**Homo sapiens WWC1 (Protein KIBRA)**

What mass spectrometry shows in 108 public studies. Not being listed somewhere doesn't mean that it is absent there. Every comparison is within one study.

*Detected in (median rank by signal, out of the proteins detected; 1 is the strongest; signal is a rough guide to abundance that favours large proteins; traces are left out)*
- testis; rank 390 of 2000 (1 study)
- decidua; rank 550 of 1900 (1 study)
- OVCAR-8 cells; rank 1400 of 6300 (2 studies, 470 to 2300)
- hCMEC/D3 cells; rank 1200 of 3200 (1 study)
- kidney tubular epithelial cells; rank 2100 of 9200 (1 study)
- KM12C cells; rank 1900 of 6800 (1 study)
- iPSC-derived neural stem cells (Homo sapiens with Dengue virus); rank 880 of 1500 (1 study)
- iPSC-derived neural stem cells; rank 930 of 1500 (1 study)
- chorionic villi; rank 970 of 1500 (1 study)
- iPSC-derived neural stem cells (Homo sapiens with Zika virus); rank 1000 of 1500 (1 study)
- H226 cells; rank 1500 of 3100 (1 study)
- SW620 cells; rank 2600 of 6800 (1 study)
- glioblastoma cells; rank 2700 of 7200 (1 study)
- KM12SM cells; rank 2700 of 6700 (1 study)
- iPSC-derived retinal pigment epithelium; rank 2900 of 7600 (1 study)
- differentiated neural progenitor cells; rank 2600 of 5900 (1 study)
- A1847 cells; rank 2400 of 4400 (1 study)
- EBC-1 cells; rank 3000 of 7100 (1 study)
- ACHN cells; rank 2200 of 3400 (1 study)
- NCI-H1568 cells; rank 3300 of 7200 (1 study)
- ovarian clear cell carcinoma cells; rank 3100 of 6100 (1 study)
- OECM-1 cells; rank 3300 of 6700 (1 study)
- A549 cells (Homo sapiens with Simian adenovirus Y25 with Severe acute respiratory syndrome coronavirus 2); rank 3300 of 6400 (1 study)
- UM-UC-3 cells; rank 3000 of 5200 (1 study)
- Ramos cells; rank 3400 of 6600 (1 study)
- MDA-MB-468 cells; rank 4000 of 8800 (2 studies, 3400 to 4600)
- 22Rv1 cells; rank 3500 of 6600 (2 studies, 3300 to 3600)
- induced pluripotent stem cells; rank 4000 of 8800 (2 studies, 3200 to 4900)
- prefrontal cortex; rank 4000 of 8500 (1 study)
- ovarian tumor; rank 4200 of 8900 (1 study)
- renal proximal tubular epithelial cells (Homo sapiens with BK polyomavirus); rank 3900 of 7500 (1 study)
- renal proximal tubular epithelial cells; rank 4000 of 7500 (1 study)
- LM3 cells; rank 3300 of 5300 (1 study)
- HCT116 cells; rank 4300 of 8500 (2 studies, 4000 to 4500)
- head and neck squamous cell carcinoma tumor; rank 4400 of 9200 (1 study)
- HUVEC-CS cells; rank 3600 of 5900 (1 study)
- Huh7 cells; rank 4500 of 9000 (2 studies, 4200 to 4800)
- MDA-MB-231 cells; rank 3900 of 6600 (5 studies, 1700 to 6300)
- MM.1S cells; rank 4300 of 8300 (1 study)
- cortical organoids; rank 3700 of 6100 (1 study)
- SW480 cells; rank 4300 of 8000 (2 studies, 2700 to 5900)
- BT-20 cells; rank 4400 of 8100 (1 study)
- Calu-3 cells; rank 4200 of 7400 (1 study)
- A549 cells; rank 4200 of 7300 (11 studies, middle half 3900 to 4900)
- A549-hACE2 cells (Homo sapiens with Severe acute respiratory syndrome coronavirus 2); rank 4100 of 6700 (1 study)
- proximal tubular epithelial cells; rank 4000 of 6400 (1 study)
- low-grade serous ovarian carcinoma cell lines; rank 3700 of 5500 (1 study)
- TT cells; rank 4600 of 8100 (1 study)
- CA1 region of hippocampus; rank 3700 of 5300 (1 study)
- Caco-2 cells (Homo sapiens with Severe acute respiratory syndrome coronavirus 2); rank 4400 of 7400 (1 study)
- luminal progenitor cells; rank 3900 of 5800 (1 study)
- Calu-3 cells (Homo sapiens with Severe acute respiratory syndrome coronavirus 2); rank 4400 of 7400 (1 study)
- RC-K8 cells; rank 4600 of 7800 (1 study)
- MCF7 cells; rank 4800 of 8600 (3 studies, 4600 to 5800)
- LNCaP cells; rank 4200 of 6600 (3 studies, 4000 to 5400)
- 1321N1 cells; rank 5400 of 11000 (1 study)
- cerebral organoids; rank 4100 of 6100 (1 study)
- A549-hACE2 cells; rank 4300 of 6700 (1 study)
- Caco-2 cells; rank 4600 of 7400 (1 study)
- D283 Med cells; rank 5400 of 9600 (1 study)
- LS180 cells; rank 5800 of 11000 (1 study)
- HEK293T cells; rank 5300 of 7600 (1 study)
- HEK293 cells; rank 7100 of 11000 (1 study)

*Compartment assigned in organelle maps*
- cytosol; U2OS cells, A549 cells
- centrosome; HEK293 cells
- cytosol, including cytoskeleton; U251 cells

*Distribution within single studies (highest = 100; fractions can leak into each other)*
- pleura cancer cell lines 100, prostate cancer cell lines 69, kidney cancer cell lines 56, pancreas cancer cell lines 29, down to haematopoietic and lymphoid cancer cell lines 11
- BT-20 cells 100, SUM149PT cells 99, T47D cells 88, CAL-51 cells 72, down to MDA-MB-157 cells 51
- MDA-MB-231 cells 100, HCC1599 cells 81, MDA-MB-468 cells 72, SUM185PE cells 66, down to BT-549 cells 44
- MDA-MB-231 cells mitochondria 100, MCF-12F cells mitochondria 30, T47D cells mitochondria 20

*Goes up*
- human A549 lung epithelial cells carrying an ISG15-promoter Renilla reporter (AIR cells); IFN-beta deltaS13 10x vs mock: 2× (n=3)
- primary normal human bronchial epithelial cells (NHBE) grown in culture; SARS-CoV infection vs mock, both vehicle-treated: 1.6× (n=6)
- primary normal human bronchial epithelial cells (NHBE) grown in culture; SARS-CoV-2 infection vs mock, both vehicle-treated: 2× (n=6)
- 10-week cortical organoids differentiated from human induced pluripotent stem cells vs human induced pluripotent stem cells (UCLiOO017-A-1 line); cortical organoids (IDMA medium) vs undifferentiated iPSCs: 10× (n=3)
- 10-week cortical organoids differentiated from human induced pluripotent stem cells vs human induced pluripotent stem cells (UCLiOO017-A-1 line); cortical organoids (BrainPhys medium) vs undifferentiated iPSCs: 5.9× (n=3)
- embryoid bodies differentiated from human HS980 embryonic stem cells vs human HS980 embryonic stem cells; embryoid body differentiation vs undifferentiated stem cells: 1.7× (n=3)
- human HCC827 lung adenocarcinoma cells; gefitinib-resistant HCC827/GR vs parental HCC827: 2.3× (n=3)
- human HCT116 colorectal cancer cells; BRG1 knockout after 8 months vs early time point: 1.5× (n=2)
- human HEK293T cells; MLN4924 (2 µM, 6 h) vs DMSO: quantified only in MLN4924 6 h (n=3)
- human HEK293T cells; MLN4924 (2 µM, 24 h) vs DMSO: quantified only in MLN4924 24 h (n=3)
- human HT-1080 cells; NCGC-6782 (1 µM, 24 h) vs DMSO: 2.7× (n=4)
- proliferative early-passage human IMR90 lung fibroblasts; DMAG-17 (3 days) vs untreated: 2.1× (n=3)
- human induced pluripotent stem cells differentiated into keratinocytes in culture; day 17 of differentiation vs day 0: 1.9× (n=5)
- human LNCaP cells grown in charcoal-stripped serum medium; 10 nM R1881 vs ethanol vehicle: 2× (n=3)
- human MDA-MB-231 breast cancer cells; palbociclib (7 days) vs DMSO, in serum-containing medium: 1.4× (n=2)
- human MDA-MB-231 breast cancer cells; palbociclib (7 days) vs DMSO, serum-free medium for the last 24 h: 1.5× (n=3)
- human ReNcell neural stem cells differentiated into neurons; day 3 vs day 0 of neuronal induction, 2D culture: 3.5× (n=2)
- human ReNcell neural stem cells differentiated into neurons; day 8 vs day 0 of neuronal induction, 2D culture: 3.8× (n=2)
- human ReNcell neural stem cells differentiated into neurons; day 18 vs day 0 of neuronal induction, 2D culture: 2.8× (n=2)
- human ReNcell neural stem cells differentiated into neurons; day 3 vs day 0 of neuronal induction, 3D culture: 2.8× (n=2); this study has 2 more such comparisons
- human naive pluripotent stem cells differentiated in 2D culture toward trophectoderm; 2% DMSO vs N2B27 medium without DMSO: 2×
- human U251 glioblastoma cells under continuous temozolomide treatment; temozolomide for 21 days vs untreated: 1.7× (n=5)
- human VCaP prostate cancer cells after 2 days in hormone-deprived medium; 1 nM R1881 for 28 h vs DMSO: 1.9× (n=3)

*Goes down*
- human 22Rv1 prostate cancer cells vs human RWPE-1 benign prostate epithelial cells; 22Rv1 prostate cancer cells vs benign RWPE-1 cells, both in MEM: 1.9× (n=3)
- human A1847 ovarian cancer cells; dBET6-resistant vs parental: 2.1× (n=4)
- human A1847 ovarian cancer cells; thalidomide-degrader-resistant vs parental: 2.5× (n=4)
- cultured human cells (FamC set); Torin plus CK2 inhibitor vs Torin alone: 1.3× (n=4)
- human hiPSC-derived Ngn2-induced neurons vs human hiPSCs; Ngn2-induced neurons (18 days) vs hiPSCs: 3.3× (n=2)
- H9 human embryonic stem cells differentiating into induced neurons by NGN2 induction; day 1 vs day 0 of neuronal differentiation: 1.3× (n=2)
- human induced pluripotent stem cells 201B7 vs human dermal fibroblasts HDF1388 in culture; iPSC 201B7 vs parental dermal fibroblasts: 1.6× (n=3)
- human induced pluripotent stem cells differentiated into keratinocytes in culture; passage 0 vs day 17 of differentiation: 1.8× (n=5)
- early-stage non-small cell lung cancer tumours; squamous cell carcinoma vs adenocarcinoma: 1.4× (n=32)
- human NCI-H1944 lung adenocarcinoma cells; IFN-γ (48 h) vs no IFN-γ, both with negative control siRNA: 1.4× (n=3)
- human RWPE-1 benign prostate epithelial cells; KSFM vs MEM culture medium in RWPE-1 cells: 1.5× (n=3)
- human SH-SY5Y neuroblastoma cells; differentiation for 10 days vs undifferentiated, wild type: 2.7× (n=3)

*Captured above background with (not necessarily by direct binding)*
- APEX2 proximity-labelling streptavidin pull-downs from human HEK293 Flp-In T-REx cells; APEX2-ULK1 vs APEX2 alone, both with FIP200 siRNA: 5.7× (n=3)

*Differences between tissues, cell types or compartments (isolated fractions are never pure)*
- Homo sapiens; HLE cells vs PH5CH hepatocytes: 8× higher (n=3)

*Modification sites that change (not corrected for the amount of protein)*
- K222 ubiquitylation (GlyGly on lysine) (Q8IX03): left atrial appendage tissue of patients undergoing cardiac valve surgery; atrial fibrillation vs sinus rhythm: 1.9× lower (n=3)
- S144 phosphorylation (Q8IX03): human BT-474 cells; 10% serum (10 min) vs untreated: 3× lower (n=4)
- S834 phosphorylation (Q8IX03): human ACHN kidney cancer cells with RICTOR shRNA vs human ACHN kidney cancer cells with scrambled shRNA; RICTOR shRNA vs scrambled shRNA, both after ionizing irradiation: 30× lower (n=4)
- S876 phosphorylation (Q8IX03): human liver cancer cells; PIM3 overexpression vs control: 2.3× higher (n=3)
- S876 phosphorylation (Q8IX03): human OVCAR-8 ovarian cancer cells; brigatinib (2.5 µM, 24 h) vs untreated: 1.4× lower (n=3)
- S899 phosphorylation (Q8IX03): human BL-2 Burkitt lymphoma cells; 30 min anti-IgM stimulation vs unstimulated, both with DMSO solvent: 1.9× higher (n=2)
- S899 phosphorylation (Q8IX03): human NCI-H358 lung cancer cells; MRTX1257 (72 h) vs DMSO: 1.5× higher (n=4)
- S922 phosphorylation (Q8IX03): human BT-474 cells; 10% serum (10 min) vs untreated: 3.7× lower (n=4)
- S931 phosphorylation (Q8IX03): human HaCaT cells; 10% serum (10 min) vs untreated: 10× lower (n=4)
- S947 phosphorylation (Q8IX03): human 59M ovarian cancer cells; CT45 siRNA vs control siRNA, untreated: 2× lower (n=4)
- S947 phosphorylation (Q8IX03): human NCI-H358 lung cancer cells; MRTX1257 (72 h) vs DMSO: 1.5× higher (n=4)
- S947 phosphorylation (Q8IX03): human liver cancer cells; PIM3 overexpression vs control: 2.6× higher (n=3)
- S947 phosphorylation (Q8IX03): human OVCAR5 ovarian cancer cells; cisplatin for 24 h vs untreated, V5-CT45 cells: 2× lower (n=4)
- S947 phosphorylation (Q8IX03): human retinal pigment epithelial cells; USP7 inhibitor (4 h) vs untreated: 1.5× lower (n=2)
- S947 phosphorylation (Q8IX03): human retinal pigment epithelial cells; okadaic acid vs untreated: 2× lower (n=3)
- S947 phosphorylation (Q8IX03): human RPE1 epithelial cells; DYRK1B-SFB overexpression (doxycycline, 36 h) vs DYRK1B control line: 1.4× higher (n=2)
- T527 phosphorylation (Q8IX03): human HCT116 cells; Salmonella infection (30 min) vs uninfected: 2.2× lower (n=3)
- T527 phosphorylation (Q8IX03): human HCT116 cells; Salmonella infection for 2 h vs 30 min: 1.5× higher (n=3)
- T895 phosphorylation (Q8IX03): human BL-2 Burkitt lymphoma cells; 30 min anti-IgM stimulation vs unstimulated, both with DMSO solvent: 1.8× higher (n=2)
- T912 phosphorylation (Q8IX03): human RPE1 epithelial cells; DYRK1B-SFB overexpression (doxycycline, 36 h) vs DYRK1B control line: 1.5× higher (n=2)
- T929 phosphorylation (Q8IX03): human HaCaT cells; 10% serum (10 min) vs untreated: 3.5× higher (n=4)
- T929 phosphorylation (Q8IX03): human OVCAR5 ovarian cancer cells; cisplatin for 24 h vs untreated, V5 control cells: 1.9× lower (n=4)
- T929 phosphorylation (Q8IX03): human OVCAR5 ovarian cancer cells; cisplatin for 24 h vs untreated, V5-CT45 cells: 2.1× lower (n=4)